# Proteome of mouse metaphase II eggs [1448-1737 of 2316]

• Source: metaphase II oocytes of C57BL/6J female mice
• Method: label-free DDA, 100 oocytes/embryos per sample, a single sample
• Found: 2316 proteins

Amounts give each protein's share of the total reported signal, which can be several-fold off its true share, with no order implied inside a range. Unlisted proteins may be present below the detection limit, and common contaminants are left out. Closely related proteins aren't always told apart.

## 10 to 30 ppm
• Abcb11
• Abce1
• Abhd10
• Acaa2
• Acbd5
• Acsf2
• Actl6a
• Adrm1
• Akirin2
• Alad
• Aldh5a1
• Alg1
• Alg13
• Amacr
• Ankle2
• Ap1g1
• Ap2m1
• Ap3b1
• Arhgef7
• Asph
• Atg3
• Atp13a1
• Atp1b1
• Atp5mg
• Atp9a
• Aurka
• Bcap29
• Birc6
• Brap
• C2cd5
• Calb1
• Calcoco1
• Caprin2
• Cc2d1b
• Ccdc134
• Cdc34
• Cdh1
• Cds1
• Cds2
• Cenpe
• Cgn
• Chid1
• Chmp2a
• Cirbp
• Cit
• Clcc1
• Clip1
• Clpp
• Cndp2
• Cnot2
• Cnot9
• Col6a6
• Coq9
• Cpne1
• Cpsf2
• Cryz
• Csnk1a1
• Cstf2/Cstf2t
• Cuta
• Dab2
• Dbnl
• Dcaf1
• Dennd4c
• Dera
• Dgat1
• Dhodh
• Dicer1
• Dnajb1
• Dnajc11
• Dnajc5
• Dpm1
• Dpy30
• Dusp12
• Ehd3
• Eif2a
• Eif3e
• Eif3f
• Eif3h
• Eif4a2
• Eif4b
• Elac2
• Emc8
• Epb41l5
• Epg5
• Eps8
• Ermp1
• Exoc1
• Fam107b
• Fam114a2
• Fam221a
• Fars2
• Focad
• Fth1
• Fus
• Gale
• Gcnt4
• Get4
• Gfer
• Glo1
• Gnpat
• Golga5
• Gstk1
• Gtse1
• Hccs
• Hdac6
• Hdhd5
• Hint2
• Hmces
• Hnrnpab
• Hnrnpl
• Hras
• Hsdl1
• Ifitm3
• Igf2r
• Itgb1
• Itm2b
• Kif14
• Kif20a
• Kif2a
• Kif2c
• Knstrn
• Kpna3
• Kyat3
• Lmf2
• Lmna
• Lrch4
• Lrrc57
• Lrrfip2
• Lsm8
• Lyrm4
• Lztfl1
• Mapk8
• Mcm7
• Mff
• Mia2
• Mllt10
• Mospd2
• Mrrf
• Msra
• Mtfr1l
• Mtr
• Mtx1
• Mtx2
• Nae1
• Nat14
• Nck1
• Ndfip1
• Ndrg4
• Ndufa5
• Ndufa6
• Ndufaf7
• Ndufb11
• Ndufb4
• Ndufb8
• Ndufs4
• Ndufs7
• Nherf1
• Nhlrc2
• Nif3l1
• Ninj1
• Npc1
• Ntpcr
• Nubpl
• Nudt2
• Nudt9
• Nup62
• Oog2
• Otub2
• Ovgp1
• Pacs1
• Palm3
• Pank1
• Parp1
• Parp4
• Patl2
• Pcbd2
• Pcm1
• Pdcd2l
• Pdk3
• Pdpr
• Pex1
• Pfas
• Pigk
• Pigt
• Pithd1
• Pla2g15
• Pnp
• Pole3
• Polr2i
• Ppa2
• Ppip5k2
• Ppm1a
• Ppp2r2a
• Ppp4r1
• Prkaa1
• Prkab1
• Prodh
• Prpf8
• Prrc2c
• Psme3ip1
• Ptpn18
• Ptpn6
• Pxmp2
• Pygb
• Rab27a
• Racgap1
• Rictor
• Rnf126
• Rnf14
• Rnf170
• Rnf220
• Rnf25
• Rpl21
• Rpl34
• Rps15
• Rrm2
• Rtn3
• Safb/Safb2
• Sall4
• Scamp1
• Scamp5
• Sec23ip
• Sephs2
• Septin7
• Set
• Sf3b1
• Sf3b3
• Slc25a14
• Slc35b2
• Smc2
• Snap29
• Snrnp200
• Snrpd1
• Snrpd3
• Snx18
• Snx3
• Spast
• Srpk1
• Stard13
• Stk24
• Stk31
• Stom
• Stt3a
• Tbc1d14
• Tbcc
• Tcl1b3
• Tfb1m
• Tial1
• Timm50
• Timm8a1/Timm8a2
• Timm9
• Tm7sf3
• Tm9sf3
• Tmed3
• Tmem43
• Tnfaip8
• Tnks1bp1
• Tom1l2
• Tomm40
• Tpm1/Tpm2
• Tra2b
• Trafd1
• Trappc11
• Trim32
• Trnt1
• Ttc5
• Ttk
• Ttn
• Tulp3
• Uba3
• Ubap2
• Ube2a/Ube2b
• Ube2e1
• Ube4a
• Ube4b
• Uchl5
• Ufsp2
• Uqcrq
• Vamp8
• Vcpip1
• Vcpkmt
• Vps33b
• Wbp2
• Wdr48
• Wee2
• Wwc2
• Ykt6
• Ythdf2
• Zswim3
• Zwilch